== OBE2 (Protein OBERON 2) in Arabidopsis thaliana ==

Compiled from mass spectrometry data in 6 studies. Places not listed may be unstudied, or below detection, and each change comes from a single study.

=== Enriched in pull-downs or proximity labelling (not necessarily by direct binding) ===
• anti-FLAG immunoprecipitates from crosslinked nuclei of Arabidopsis thaliana seedlings; VRN1-FLAG line #37 IP vs IP in wild type without the transgene: 6.4x (n=2)
• click-enriched newly synthesized proteins from Arabidopsis thaliana seedlings; AHA-labelled click enrichment vs no-AHA control: quantified only in AHA unstressed (n=4)
• streptavidin pull-downs from Arabidopsis thaliana seedlings expressing RGA-TurboID vs streptavidin pull-downs from Arabidopsis thaliana seedlings expressing GFP-TurboID; RGA-TurboID pull-down vs GFP-TurboID control: 3.1x (n=3)
• GFP-trap pull-downs from nuclei of Arabidopsis thaliana shoot tissue; CHR4 pull-down vs YFP alone: 34x (n=3)

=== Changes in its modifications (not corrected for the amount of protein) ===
• K272 ubiquitination (K-ε-GG) (Q9LUB7): 10-day-old Arabidopsis thaliana seedlings; dexamethasone (10 µM, 6 h, VND7 induction) vs mock, in VND7-VP16-GR line: 1.8x lower (n=4)
• T3 phosphorylation (Q9LUB7): Arabidopsis thaliana suspension cell cultures; phosphate vs phosphate-starved: 6x higher (n=4)